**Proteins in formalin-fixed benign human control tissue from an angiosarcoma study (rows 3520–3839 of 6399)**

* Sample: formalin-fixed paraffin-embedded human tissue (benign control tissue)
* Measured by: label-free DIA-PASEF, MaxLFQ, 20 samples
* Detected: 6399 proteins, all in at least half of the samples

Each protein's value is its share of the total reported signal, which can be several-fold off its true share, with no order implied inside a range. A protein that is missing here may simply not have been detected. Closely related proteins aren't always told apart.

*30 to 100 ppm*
Gene name	Description
ABRAXAS2	BRISC complex subunit Abraxas 2
ACSS1	Acetyl-coenzyme A synthetase 2-like, mitochondrial
ACYP2	Acylphosphatase-2
ADAM17	Disintegrin and metalloproteinase domain-containing protein 17
AGPAT2	1-acyl-sn-glycerol-3-phosphate acyltransferase beta
ARHGAP12	Rho GTPase-activating protein 12
ARHGEF10	Rho guanine nucleotide exchange factor 10
ARHGEF12	Rho guanine nucleotide exchange factor 12
ARHGEF17	Rho guanine nucleotide exchange factor 17
ARPP19	cAMP-regulated phosphoprotein 19
ATRN	Attractin
ATXN10	Ataxin-10
BCCIP	BRCA2 and CDKN1A-interacting protein
BPHL	Serine hydrolase BPHL
C11orf98	Uncharacterized protein C11orf98
CBR4	3-oxoacyl-[acyl-carrier-protein] reductase
CCDC25	Coiled-coil domain-containing protein 25
CCDC80	Coiled-coil domain-containing protein 80
CCNY	Cyclin-Y
CD48	CD48 antigen
CDK6	Cyclin-dependent kinase 6
CDKN2AIP	CDKN2A-interacting protein
CEP170	Centrosomal protein of 170 kDa
CHCHD6	MICOS complex subunit MIC25
CHD2	Chromodomain-helicase-DNA-binding protein 2
CLEC11A	C-type lectin domain family 11 member A
CLPTM1L	Lipid scramblase CLPTM1L
CNPY4	Protein canopy homolog 4
CYP4F3	Cytochrome P450 4F3
CYP51A1	Lanosterol 14-alpha demethylase
DAP3	Small ribosomal subunit protein mS29
DCTD	Deoxycytidylate deaminase
DEF6	Differentially expressed in FDCP 6 homolog
DHODH	Dihydroorotate dehydrogenase (quinone), mitochondrial
DHX29	ATP-dependent RNA helicase DHX29
DHX36	ATP-dependent DNA/RNA helicase DHX36
DLG1	Disks large homolog 1
DNAJC7	DnaJ homolog subfamily C member 7
DNMT1	DNA (cytosine-5)-methyltransferase 1
DTNA	Dystrobrevin alpha
EBNA1BP2	Probable rRNA-processing protein EBP2
EEF1E1	Eukaryotic translation elongation factor 1 epsilon-1
EFR3A	Protein EFR3 homolog A
EIPR1	EARP and GARP complex-interacting protein 1
ELP1	Elongator complex protein 1
FBP1	Fructose-1,6-bisphosphatase 1
FCHO2	F-BAR domain only protein 2
FYTTD1	UAP56-interacting factor
GCC1	GRIP and coiled-coil domain-containing protein 1
GGA2	ADP-ribosylation factor-binding protein GGA2
GGCT	Gamma-glutamylcyclotransferase
GLTP	Glycolipid transfer protein
GUCY1B1	Guanylate cyclase soluble subunit beta-1
IER3IP1	Immediate early response 3-interacting protein 1
IFI35	Interferon-induced 35 kDa protein
IMPA2	Inositol monophosphatase 2
INTS1	Integrator complex subunit 1
ISOC2	Isochorismatase domain-containing protein 2
ITGA11	Integrin alpha-11
JCAD	Junctional cadherin 5-associated protein
KIAA1217	Sickle tail protein homolog
KLC4	Kinesin light chain 4
LANCL2	LanC-like protein 2
LIMCH1	LIM and calponin homology domains-containing protein 1
LIMS2	LIM and senescent cell antigen-like-containing domain protein 2
LRRC25	Leucine-rich repeat-containing protein 25
MAMDC2	MAM domain-containing protein 2
MCM2	DNA replication licensing factor MCM2
MCM4	DNA replication licensing factor MCM4
MRPL18	Large ribosomal subunit protein uL18m
MRPL20	Large ribosomal subunit protein bL20m
MRPL27	Large ribosomal subunit protein bL27m
MRPL4	Large ribosomal subunit protein uL4m
MYCBP	c-Myc-binding protein
NAV3	Neuron navigator 3
NF1	Neurofibromin
NHSL2	NHS-like protein 2
NUDT4	Diphosphoinositol polyphosphate phosphohydrolase 2
NUP37	Nucleoporin Nup37
OCRL	Inositol polyphosphate 5-phosphatase OCRL
OLFM4	Olfactomedin-4
OPTN	Optineurin
OSGEP	tRNA N6-adenosine threonylcarbamoyltransferase
PAF1	RNA polymerase II-associated factor 1 homolog
PAPOLA	Poly(A) polymerase alpha
PARP12	Protein mono-ADP-ribosyltransferase PARP12
PIK3C2A	Phosphatidylinositol 4-phosphate 3-kinase C2 domain-containing subunit alpha
PIK3R1	Phosphatidylinositol 3-kinase regulatory subunit alpha
PLBD1	Phospholipase B-like 1
POGLUT2	Protein O-glucosyltransferase 2
PPP1R2	Protein phosphatase inhibitor 2
PPP2R5E	Serine/threonine-protein phosphatase 2A 56 kDa regulatory subunit epsilon isoform
PPP4R3A	Serine/threonine-protein phosphatase 4 regulatory subunit 3A
PPP6R3	Serine/threonine-protein phosphatase 6 regulatory subunit 3
PRIM1	DNA primase small subunit
PRPF38B	Pre-mRNA-splicing factor 38B
PTP4A1	Protein tyrosine phosphatase type IVA 1
PTPRE	Receptor-type tyrosine-protein phosphatase epsilon
PUS1	Pseudouridylate synthase 1 homolog
PXN	Paxillin
RAB43	Ras-related protein Rab-43
RBM10	RNA-binding protein 10
RCN2	Reticulocalbin-2
RDH13	Retinol dehydrogenase 13
REEP3	Receptor expression-enhancing protein 3
RHOB	Rho-related GTP-binding protein RhoB
RIPK1	Receptor-interacting serine/threonine-protein kinase 1
RRM2B	Ribonucleoside-diphosphate reductase subunit M2 B
RRP1B	Ribosomal RNA processing protein 1 homolog B
S100P	Protein S100-P
SCPEP1	Retinoid-inducible serine carboxypeptidase
SDC1	Syndecan-1
SDC2	Syndecan-2
SEH1L	Nucleoporin SEH1
SERPINA7	Thyroxine-binding globulin
SFRP1	Secreted frizzled-related protein 1
SLC14A1	Urea transporter 1
SMAD4	Mothers against decapentaplegic homolog 4
SMNDC1	Survival of motor neuron-related-splicing factor 30
SPR	Sepiapterin reductase
SPTLC2	Serine palmitoyltransferase 2
SSC5D	Soluble scavenger receptor cysteine-rich domain-containing protein SSC5D
STAG1	Cohesin subunit SA-1
STAMBP	STAM-binding protein
STAT5A	Signal transducer and activator of transcription 5A
STK25	Serine/threonine-protein kinase 25
SUPT4H1	Transcription elongation factor SPT4
TACO1	Translational activator of cytochrome c oxidase 1
TBC1D5	TBC1 domain family member 5
TGFBRAP1	Transforming growth factor-beta receptor-associated protein 1
THG1L	Probable tRNA(His) guanylyltransferase
TMEM65	Transmembrane protein 65
TOR1AIP2	Torsin-1A-interacting protein 2
TRAPPC6B	Trafficking protein particle complex subunit 6B
TSFM	Elongation factor Ts, mitochondrial
UNC119B	Protein unc-119 homolog B
UQCRH	Cytochrome b-c1 complex subunit 6, mitochondrial
USP47	Ubiquitin carboxyl-terminal hydrolase 47
VPS39	Vam6/Vps39-like protein
VPS8	Vacuolar protein sorting-associated protein 8 homolog
WDR43	WD repeat-containing protein 43
YTHDC1	YTH domain-containing protein 1
YTHDC2	3'-5' RNA helicase YTHDC2
ZNF326	DBIRD complex subunit ZNF326

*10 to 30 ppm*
Symbol	Protein
AAAS	Aladin
AGAP3	Arf-GAP with GTPase, ANK repeat and PH domain-containing protein 3
AIFM2	Ferroptosis suppressor protein 1
ANKRD17	Ankyrin repeat domain-containing protein 17
APBB1IP	Amyloid beta A4 precursor protein-binding family B member 1-interacting protein
APP	Amyloid-beta precursor protein
ARHGEF18	Rho guanine nucleotide exchange factor 18
ARID1B	AT-rich interactive domain-containing protein 1B
ARMCX2	Armadillo repeat-containing X-linked protein 2
ATP6AP2	Renin receptor
BCAT1	Branched-chain-amino-acid aminotransferase, cytosolic
BCL2L13	Bcl-2-like protein 13
BMS1	Ribosome biogenesis protein BMS1 homolog
BTN3A3	Butyrophilin subfamily 3 member A3
C5AR1	C5a anaphylatoxin chemotactic receptor 1
CALHM2	Calcium homeostasis modulator protein 2
CASP4	Caspase-4
CASP8	Caspase-8
CCZ1B/CCZ1	Vacuolar fusion protein CCZ1 homolog B
CDC73	Parafibromin
CFDP1	Craniofacial development protein 1
CFHR2	Complement factor H-related protein 2
CHD8	Chromodomain-helicase-DNA-binding protein 8
CHMP4A	Charged multivesicular body protein 4a
CLASP1	CLIP-associating protein 1
CLIP2	CAP-Gly domain-containing linker protein 2
CLPX	ATP-dependent clpX-like chaperone, mitochondrial
CLUH	Clustered mitochondria protein homolog
CNBP	CCHC-type zinc finger nucleic acid binding protein
CNPY3	Protein canopy homolog 3
COA3	Cytochrome c oxidase assembly factor 3 homolog, mitochondrial
COBLL1	Cordon-bleu protein-like 1
COG5	Conserved oligomeric Golgi complex subunit 5
COMMD10	COMM domain-containing protein 10
CORO2B	Coronin-2B
CRELD2	Protein disulfide isomerase CRELD2
CRNKL1	Crooked neck-like protein 1
CSTA	Cystatin-A
CWF19L1	CWF19-like protein 1
DDX18	ATP-dependent RNA helicase DDX18
DDX39A	ATP-dependent RNA helicase DDX39A
DFFA	DNA fragmentation factor subunit alpha
DGUOK	Deoxyguanosine kinase, mitochondrial
DIDO1	Death-inducer obliterator 1
DIMT1	Dimethyladenosine transferase
DLGAP4	Disks large-associated protein 4
DSG1	Desmoglein-1
EHHADH	Peroxisomal bifunctional enzyme
ERAP2	Endoplasmic reticulum aminopeptidase 2
ERLIN1	Erlin-1
EXOSC5	Exosome complex component RRP46
EXOSC9	Exosome complex component RRP45
FDX1	Adrenodoxin, mitochondrial
FNBP1	Formin-binding protein 1
FRMD8	FERM domain-containing protein 8
GALT	Galactose-1-phosphate uridylyltransferase
GGCX	Vitamin K-dependent gamma-carboxylase
GIMAP8	GTPase IMAP family member 8
GJA1	Gap junction alpha-1 protein
GOLGA4	Golgin subfamily A member 4
GPX7	Glutathione peroxidase 7
GRN	Progranulin
GRWD1	Glutamate-rich WD repeat-containing protein 1
HARS2	Histidine--tRNA ligase, mitochondrial
HEATR1	HEAT repeat-containing protein 1
HECTD3	E3 ubiquitin-protein ligase HECTD3
HNRNPLL	Heterogeneous nuclear ribonucleoprotein L-like
HOGA1	4-hydroxy-2-oxoglutarate aldolase, mitochondrial
HPGD	15-hydroxyprostaglandin dehydrogenase [NAD(+)]
HYCC1	Hyccin
IFT27	Intraflagellar transport protein 27 homolog
IGHV3-9/IGHV3-43D	Immunoglobulin heavy variable 3-9
IL33	Interleukin-33
INPP5F	Phosphatidylinositide phosphatase SAC2
ITGAL	Integrin alpha-L
KCNAB2	Voltage-gated potassium channel subunit beta-2
KIFBP	KIF-binding protein
KPLCE	Protein KPLCE
MB21D2	Nucleotidyltransferase MB21D2
MGAT2	Alpha-1,6-mannosyl-glycoprotein 2-beta-N-acetylglucosaminyltransferase
MRPL11	Large ribosomal subunit protein uL11m
MRPL24	Large ribosomal subunit protein uL24m
MRPL45	Large ribosomal subunit protein mL45
MT-CYB	Cytochrome b
MTHFD1L	Monofunctional C1-tetrahydrofolate synthase, mitochondrial
MTMR2	Phosphatidylinositol-3,5-bisphosphate 3-phosphatase MTMR2
MYL6B	Myosin light chain 6B
MYO5A	Unconventional myosin-Va
NAPG	Gamma-soluble NSF attachment protein
NAT1	Arylamine N-acetyltransferase 1
NAT14	Probable N-acetyltransferase 14
NCBP3	Nuclear cap-binding protein subunit 3
NDUFAF4	NADH dehydrogenase [ubiquinone] 1 alpha subcomplex assembly factor 4
NELFCD	Negative elongation factor C/D
NFIA	Nuclear factor 1 A-type
NFKB2	Nuclear factor NF-kappa-B p100 subunit
NFYC	Nuclear transcription factor Y subunit gamma
NIPBL	Nipped-B-like protein
NOC4L	Nucleolar complex protein 4 homolog
NR2F2	COUP transcription factor 2
NTAN1	Protein N-terminal asparagine amidohydrolase
NUDCD3	NudC domain-containing protein 3
NUFIP2	FMR1-interacting protein NUFIP2
OTULIN	Ubiquitin thioesterase otulin
PAK1IP1	p21-activated protein kinase-interacting protein 1
PARN	Poly(A)-specific ribonuclease PARN
PCYOX1L	Prenylcysteine oxidase 1-like
PF4	Platelet factor 4
PHF2	Lysine-specific demethylase PHF2
PLXND1	Plexin-D1
PNKP	Bifunctional polynucleotide phosphatase/kinase
PNPLA6	Patatin-like phospholipase domain-containing protein 6
POLB	DNA polymerase beta
PPWD1	Peptidylprolyl isomerase domain and WD repeat-containing protein 1
PRG4	Proteoglycan 4
PRKAB1	5'-AMP-activated protein kinase subunit beta-1
PRRC2C	Protein PRRC2C
PTPRJ	Receptor-type tyrosine-protein phosphatase eta
PWP1	Periodic tryptophan protein 1 homolog
Q6ZSR9	Uncharacterized protein FLJ45252
RAB11FIP5	Rab11 family-interacting protein 5
RAI14	Ankycorbin
RASA4	Ras GTPase-activating protein 4
RBM26	RNA-binding protein 26
RBM28	RNA-binding protein 28
RBM42	RNA-binding protein 42
RBPMS	RNA-binding protein with multiple splicing
RETREG3	Reticulophagy regulator 3
RGP1	RAB6A-GEF complex partner protein 2
RNASET2	Ribonuclease T2
RNF2	E3 ubiquitin-protein ligase RING2
RPAP3	RNA polymerase II-associated protein 3
RWDD1	RWD domain-containing protein 1
S100A16	Protein S100-A16
SDF4	45 kDa calcium-binding protein
SEMA3C	Semaphorin-3C
SLC29A1	Equilibrative nucleoside transporter 1
SLPI	Antileukoproteinase
SMARCA2	SWI/SNF-related matrix-associated actin-dependent regulator of chromatin subfamily A member 2
SMOC2	SPARC-related modular calcium-binding protein 2
SMURF1	E3 ubiquitin-protein ligase SMURF1
SPART	Spartin
STMN2	Stathmin-2
STX5	Syntaxin-5
TBK1	Serine/threonine-protein kinase TBK1
TCEAL4	Transcription elongation factor A protein-like 4
TGFBR2	TGF-beta receptor type-2
THOC2	THO complex subunit 2
THOC3	THO complex subunit 3
TIMM29	Mitochondrial import inner membrane translocase subunit Tim29
TMEM87A	Transmembrane protein 87A
TRIM3	Tripartite motif-containing protein 3
TRIP12	E3 ubiquitin-protein ligase TRIP12
TSPAN9	Tetraspanin-9
TUBGCP2	Gamma-tubulin complex component 2
UBAC1	Ubiquitin-associated domain-containing protein 1
UBE2V2	Ubiquitin-conjugating enzyme E2 variant 2
UBE3C	Ubiquitin-protein ligase E3C
UBFD1	Ubiquitin domain-containing protein UBFD1
UBR1	E3 ubiquitin-protein ligase UBR1
UGGT2	UDP-glucose:glycoprotein glucosyltransferase 2
UNC13D	Protein unc-13 homolog D
VAT1L	Synaptic vesicle membrane protein VAT-1 homolog-like
VIRMA	Protein virilizer homolog
VMP1	Vacuole membrane protein 1
VPS28	Vacuolar protein sorting-associated protein 28 homolog
WDR12	Ribosome biogenesis protein WDR12
WDR13	WD repeat-containing protein 13
WDR33	pre-mRNA 3' end processing protein WDR33
XRCC1	DNA repair protein XRCC1
YARS2	Tyrosine--tRNA ligase, mitochondrial
ZC3H11A	Zinc finger CCCH domain-containing protein 11A
ZEB2	Zinc finger E-box-binding homeobox 2
ZNF185	Zinc finger protein 185
ZNF318	Zinc finger protein 318
ZW10	Centromere/kinetochore protein zw10 homolog